PAAF1 Proteasomal ATPase-associated factor 1, Homo sapiens (entries 1 to 236 of 473)

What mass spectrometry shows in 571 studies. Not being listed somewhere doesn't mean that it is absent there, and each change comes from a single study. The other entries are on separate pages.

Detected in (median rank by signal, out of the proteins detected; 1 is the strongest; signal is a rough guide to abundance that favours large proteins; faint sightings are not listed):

  mammary xenograft tumor (Homo sapiens with Mus musculus) — #580 of 8100 (1 study)
  lung microvascular endothelial cells — #600 of 4600 (1 study)
  CHP-212 cells — #610 of 1900 (1 study)
  NIH:OVCAR-3 cells — #1100 of 4900 (1 study)
  NCI-H660 cells — #1600 of 9500 (1 study)
  HMy2.C1R cells — #1600 of 7700 (1 study)
  BT-474 cells — #1400 of 5800 (4 studies, 1000 to 3300)
  cultured adipocytes — #1500 of 6000 (1 study)
  LP-1 cells — #1700 of 8100 (1 study)
  lymphoma cell lines — #1900 of 9100 (1 study)
  MEG-01 cells — #1700 of 7300 (2 studies, 1400 to 1900)
  OPM-2 cells — #1800 of 8100 (1 study)
  H460 cells — #1700 of 6500 (1 study)
  bone marrow plasma cells — #1500 of 4900 (2 studies, 1100 to 1900)
  JeKo-1 cells — #1600 of 5500 (1 study)
  NCI-H292 cells — #1700 of 6000 (1 study)
  pelvis bone marrow — #1700 of 5500 (1 study)
  hESC-derived organoids — #1900 of 7200 (1 study)
  trophectoderm-like cells — #2100 of 8600 (1 study)
  PSN1 cells — #2200 of 8900 (1 study)
  MAST109 cells — #2200 of 8700 (1 study)
  B-ALL cells — #1000 of 1800 (1 study)
  LS180 cells — #2500 of 11000 (1 study)
  OCI cells — #1300 of 2900 (1 study)
  SW480 cells — #2100 of 7400 (6 studies, 840 to 3600)
  T47D cells — #1800 of 5600 (5 studies, 1000 to 3800)
  iPSC-derived dopaminergic neurons — #2300 of 8800 (1 study)
  BLM cells — #2200 of 7700 (1 study)
  SW1463 cells — #2300 of 8600 (1 study)
  jejunal enteroids — #2100 of 6700 (1 study)
  HT-29 cells — #2300 of 8300 (4 studies, 1800 to 3700)
  SK-MEL-147 cells — #2300 of 8000 (1 study)
  MV4-11 cells — #2200 of 7000 (4 studies, 1900 to 2900)
  vertebra bone marrow — #1900 of 5400 (1 study)
  embryoid bodies — #2200 of 7200 (1 study)
  H441 cells — #2300 of 7700 (2 studies, 2000 to 2600)
  IMR-90 cells — #2300 of 7500 (1 study)
  OVCAR-3 cells — #2500 of 8700 (2 studies, 1400 to 3500)
  SW620 cells — #2200 of 6800 (3 studies, 1900 to 2400)
  C1R cells — #1300 of 2200 (1 study)
  HEK293A cells — #1800 of 4400 (1 study)
  AML cells — #2000 of 5700 (2 studies, 1800 to 2200)
  MCF-7 cells — #2200 of 7000 (16 studies, middle half 1800 to 3400)
  skull bone marrow — #1800 of 4300 (1 study)
  ES-2 cells — #1900 of 4800 (1 study)
  MelJuSo cells — #2200 of 6700 (1 study)
  MDA-MB-468 cells — #2600 of 8800 (2 studies, 2400 to 2800)
  H1299 cells — #2400 of 7300 (3 studies, 1900 to 3100)
  blood platelets — #1800 of 4100 (1 study)
  Flp-In 293 cells — #2400 of 7700 (1 study)
  K562 cells — #2200 of 5900 (23 studies, middle half 1800 to 2500)
  telencephalic organoids — #2200 of 5900 (1 study)
  KURAMOCHI cells — #2000 of 5100 (1 study)
  T24 cells — #2500 of 7700 (2 studies, 2200 to 2800)
  SK-MEL-2 cells — #2600 of 8000 (1 study)
  imBMEP-A cells — #1700 of 3500 (1 study)
  HEK293 Flp-In cells — #2600 of 8400 (1 study)
  Mast97 cells — #2700 of 8700 (1 study)
  NT2-D1 cells — #2000 of 4800 (1 study)
  prostate cancer cells — #2700 of 8400 (2 studies, 2300 to 3100)
  A2780 cells — #2500 of 7300 (3 studies, 1800 to 3300)
  osteosarcoma cells — #2500 of 7100 (1 study)
  lentoid bodies — #2800 of 8700 (1 study)
  22Rv1 cells — #2400 of 6300 (4 studies, 2000 to 3200)
  umbilical vein endothelial cells — #2400 of 6200 (2 studies, 2300 to 2400)
  mobilized peripheral blood CD34+ cells — #2800 of 8300 (1 study)
  SK-OV-3 cells — #2100 of 4900 (2 studies, 1400 to 2800)
  KMS-34 cells — #2100 of 4700 (1 study)
  LS1034 cells — #2700 of 7900 (1 study)
  RD cells — #2700 of 7700 (2 studies, 2200 to 3200)
  Caco-2 cells — #2200 of 5200 (5 studies, 1400 to 3500)
  KCNR cells — #2900 of 8700 (1 study)
  CD8+ T cells — #1700 of 2900 (1 study)
  synovial fibroblasts — #2400 of 6000 (1 study)
  EA.hy926 cells — #2700 of 7900 (2 studies, 2300 to 3200)
  MNT-1 cells — #2400 of 5800 (2 studies, 1700 to 3000)
  bone marrow mesenchymal stromal cells — #2400 of 5800 (1 study)
  HAP1 cells — #2600 of 7100 (9 studies, middle half 2500 to 2900)
  iPSC-derived midbrain progenitor cells — #2500 of 6700 (1 study)
  glioblastoma cells — #2600 of 7200 (3 studies, 2500 to 2800)
  DLD-1 cells — #2900 of 8900 (3 studies, 2100 to 4500)
  OV81.2 cells — #2600 of 7200 (1 study)
  SH-SY5Y cells — #2700 of 7500 (11 studies, middle half 2500 to 3200)
  cultured cancer cells — #2900 of 8300 (1 study)
  OVSAHO cells — #2200 of 5000 (1 study)
  QBI-293 cells — #2600 of 7000 (1 study)
  neutrophils — #2200 of 5000 (1 study)
  mesenchymal stem cells — #2600 of 6900 (2 studies, 1900 to 3300)
  choroid plexus organoids — #2500 of 6300 (1 study)
  LS174T cells — #2200 of 4700 (2 studies, 2000 to 2400)
  A549-ACE2 cells (Homo sapiens with Severe acute respiratory syndrome-related coronavirus) — #2400 of 5700 (1 study)
  articular chondrocytes — #2700 of 7200 (1 study)
  Jurkat cells — #2600 of 6500 (15 studies, middle half 1600 to 2700)
  IGROV1 cells — #2300 of 5200 (1 study)
  MM.1S cells — #2400 of 5600 (8 studies, middle half 2300 to 2700)
  mammary epithelial and breast cancer cell lines — #2100 of 4300 (1 study)
  HCC1937 cells — #2100 of 4100 (1 study)
  skin organoid epidermis — #2700 of 7100 (1 study)
  cholangiocytes — #2800 of 7500 (1 study)
  KG-1a cells — #2500 of 6000 (1 study)
  CD34+ hematopoietic stem/progenitor cells — #2700 of 7000 (1 study)
  LNCaP cells — #2600 of 6300 (4 studies, 2100 to 4300)
  HUVEC — #3000 of 8500 (3 studies, 2100 to 3500)
  MOLM-13 cells — #2500 of 5800 (3 studies, 1300 to 2800)
  SNU-423 cells — #2700 of 6600 (1 study)
  SK-N-SH cells — #1900 of 3300 (1 study)
  HepG2 cells — #2900 of 7400 (14 studies, middle half 2500 to 3500)
  Hs 578T cells — #2500 of 5500 (1 study)
  adrenal gland — #2800 of 6900 (2 studies, 2600 to 2900)
  MCF7-TR cells — #1900 of 3100 (1 study)
  NB1 cells — #3100 of 8300 (2 studies, 2300 to 3800)
  platelets — #2100 of 3800 (2 studies, 1700 to 2400)
  RMG-1 cells — #1700 of 2500 (1 study)
  JHOC-5 cells — #2800 of 6900 (2 studies, 2100 to 3500)
  pancreatic stellate cells — #2200 of 4200 (1 study)
  MM6 cells — #2600 of 5900 (1 study)
  bone marrow mesenchymal stem cells — #2500 of 5500 (2 studies, 2300 to 2800)
  RPMI-8226 cells — #2700 of 6200 (2 studies, 2400 to 2900)
  lung — #3400 of 9800 (2 studies, 3200 to 3500)
  neural progenitor cells — #2900 of 7300 (3 studies, 2800 to 3500)
  induced pluripotent stem cells — #3000 of 7800 (9 studies, middle half 2600 to 3500)
  melanoma — #2900 of 7300 (3 studies, 1700 to 3100)
  osteoblasts — #2900 of 7100 (1 study)
  SKM-1 cells — #2700 of 6000 (1 study)
  HaCaT cells — #3100 of 8400 (3 studies, 2700 to 3700)
  U937 cells — #2600 of 5800 (5 studies, 1600 to 3200)
  P12-ICHIKAWA cells — #2000 of 3300 (1 study)
  medulloblastoma tumor — #3100 of 8300 (1 study)
  prostate tumor orthograft (Homo sapiens with Mus musculus) — #1900 of 3000 (1 study)
  iPSC-derived neurons — #3000 of 7600 (2 studies, 2400 to 3700)
  BJ-5ta cells — #2800 of 6400 (1 study)
  cardiac endothelial cells — #3200 of 8400 (1 study)
  SK-N-SH cells (Homo sapiens with Japanese encephalitis virus) — #2000 of 3200 (1 study)
  HEL cells — #2600 of 5500 (1 study)
  luminal progenitor cells — #2700 of 5800 (1 study)
  neuroepithelial stem cells — #2000 of 3200 (1 study)
  DU145 cells — #2800 of 6200 (2 studies, 2100 to 3500)
  HT-1080 cells — #3200 of 8200 (3 studies, 2700 to 4300)
  iPSC-derived microglia — #2900 of 6700 (2 studies, 2100 to 3700)
  blood neutrophils — #2200 of 3900 (2 studies, 1700 to 2700)
  skin fibroblasts — #2700 of 5700 (3 studies, 1100 to 3000)
  lung adenocarcinoma cells — #3000 of 7100 (2 studies, 2300 to 3700)
  Kasumi-1 cells — #2400 of 4500 (3 studies, 1900 to 2700)
  U1 cells (Homo sapiens with Human immunodeficiency virus 1) — #2900 of 6400 (1 study)
  substantia nigra — #2500 of 5000 (2 studies, 1600 to 3500)
  CD8+ CAR-T cells — #2900 of 6400 (1 study)
  pluripotent stem cells — #2700 of 5600 (1 study)
  Huh7 cells (Homo sapiens with Severe acute respiratory syndrome coronavirus 2) — #2300 of 4200 (1 study)
  U251 cells — #2600 of 5400 (3 studies, 2400 to 4400)
  HEL92.1.7 cells — #2700 of 5800 (1 study)
  memory T cells — #2700 of 5500 (1 study)
  T cells — #2300 of 4000 (5 studies, 1400 to 3000)
  UM-UC-3 cells — #2600 of 5200 (1 study)
  DAOY cells — #3000 of 7000 (1 study)
  foreskin fibroblasts — #3100 of 7200 (1 study)
  HEK293T cells — #2900 of 6300 (25 studies, middle half 1900 to 3400)
  colorectal cancer organoids — #2900 of 6400 (1 study)
  CaOV3 cells — #2600 of 5000 (1 study)
  lung endothelial cells — #3400 of 8500 (1 study)
  giant cell tumor of bone cells — #3100 of 7000 (1 study)
  colon organoids — #3200 of 7500 (1 study)
  LOUCY cells — #2200 of 3600 (1 study)
  KARPAS-45 cells — #2100 of 3400 (1 study)
  iPSC-derived macrophages — #2700 of 5300 (3 studies, 2500 to 4800)
  KBM-7 cells — #3200 of 7500 (1 study)
  A549 cells (Homo sapiens with Simian adenovirus Y25 with Severe acute respiratory syndrome coronavirus 2) — #2900 of 6400 (1 study)
  induced neurons — #3200 of 7600 (3 studies, 3000 to 4800)
  HEK293 cells — #3100 of 7100 (26 studies, middle half 2400 to 3500)
  NCI-H2030 cells — #3300 of 7900 (1 study)
  granulosa cells — #2800 of 5700 (1 study)
  OE19 cells — #2100 of 3200 (1 study)
  H1792 cells — #2000 of 2900 (1 study)
  ALL-SIL cells — #2100 of 3300 (1 study)
  iPSC-derived astrocytes — #3100 of 6900 (2 studies, 2900 to 3200)
  SK-MEL-28 cells — #3800 of 11000 (1 study)
  brain microvascular endothelial cells — #2600 of 4900 (5 studies, 2100 to 4000)
  K029A cells — #3000 of 6600 (1 study)
  chronic lymphocytic leukemia cells — #2400 of 4000 (2 studies, 1900 to 2900)
  SK-N-SH cells (Homo sapiens with West Nile virus) — #2100 of 3200 (1 study)
  tumor pericytes — #2800 of 5600 (1 study)
  brain endothelial cells — #3400 of 8500 (1 study)
  adipocytes — #2100 of 3000 (1 study)
  THP-1 cells — #2700 of 5100 (13 studies, middle half 2100 to 3100)
  neural stem cells — #3400 of 8400 (2 studies, 3000 to 3900)
  ME-1 cells — #2900 of 5800 (1 study)
  U2OS cells — #3300 of 7600 (7 studies, 2200 to 4000)
  subcutaneous adipose tissue — #2400 of 3900 (1 study)
  NALM-6 cells — #3400 of 8100 (1 study)
  HL-60 cells — #2800 of 5500 (4 studies, 1800 to 3600)
  NCI-H23 cells — #2900 of 6100 (2 studies, 2100 to 3800)
  tumor — #3000 of 6200 (1 study)
  aortic endothelial cells — #3500 of 8600 (1 study)
  MOLT-4 cells — #2700 of 5000 (1 study)
  Panc-1 cells — #3100 of 6600 (5 studies, 2300 to 3900)
  NCI-H1975 cells — #3400 of 7900 (1 study)
  kidney tubular epithelial cells — #3700 of 9200 (1 study)
  jejunal mucosa — #3100 of 6400 (1 study)
  breast — #3100 of 6600 (2 studies, 2700 to 3600)
  kidney tubules — #2700 of 5000 (1 study)
  A431 cells — #3400 of 8000 (2 studies, 2700 to 4200)
  CD4+ T cells — #3400 of 7700 (2 studies, 2100 to 4700)
  OECM-1 cells — #3200 of 6700 (1 study)
  Merkel cell carcinoma xenograft tumor (Homo sapiens with Mus musculus) — #4000 of 11000 (1 study)
  SNU-387 cells — #3100 of 6300 (2 studies, 2800 to 3300)
  BT-549 cells — #3200 of 7000 (3 studies, 2200 to 4400)
  MRC-5 cells — #2300 of 3500 (1 study)
  differentiated neurons — #2200 of 3200 (1 study)
  GAMG cells — #3300 of 7400 (1 study)
  ovarian tumor — #3500 of 8100 (2 studies, 2700 to 4300)
  PC-3 cells — #3300 of 7200 (6 studies, 2000 to 4800)
  SET-2 cells — #3000 of 5900 (1 study)
  A549 cells — #3400 of 7300 (17 studies, middle half 2700 to 3500)
  double-positive cells — #3000 of 5800 (1 study)
  CCRF-CEM cells — #2400 of 3600 (1 study)
  liver sinusoidal endothelial cells — #3300 of 6800 (1 study)
  Mono-Mac-6 cells — #3100 of 6000 (1 study)
  kidney endothelial cells — #3600 of 8500 (1 study)
  leukemic stem/progenitor cells — #3500 of 7800 (1 study)
  skin — #2600 of 4400 (2 studies, 2200 to 3100)
  prostate cancer organoids — #3400 of 7100 (1 study)
  iPSC-derived neural cells — #3600 of 8300 (1 study)
  1321N1 cells — #4200 of 11000 (1 study)
  RKO cells — #3400 of 7300 (3 studies, 3400 to 4400)
  microglia — #3400 of 7200 (1 study)
  dental pulp stem cells — #2700 of 4400 (1 study)
  KM12C cells — #3300 of 6800 (1 study)
  NB4 cells — #3100 of 6000 (1 study)
  Burkitt lymphoma tumor — #2800 of 4900 (1 study)
  AMO-1 cells — #2900 of 5300 (1 study)
  A375 cells — #3200 of 6200 (9 studies, middle half 2800 to 3200)
  OVCAR-8 cells — #3200 of 6300 (2 studies, 2300 to 4200)
  THP-1 macrophages — #2900 of 5200 (4 studies, 2500 to 3300)
  colorectal tumor — #3600 of 8000 (2 studies, 2700 to 4600)
  peripheral blood mononuclear cells — #3100 of 5900 (2 studies, 2200 to 4100)
  MDA-MB-231 cells — #3300 of 6500 (12 studies, middle half 2900 to 4200)
  brain — #3200 of 6300 (1 study)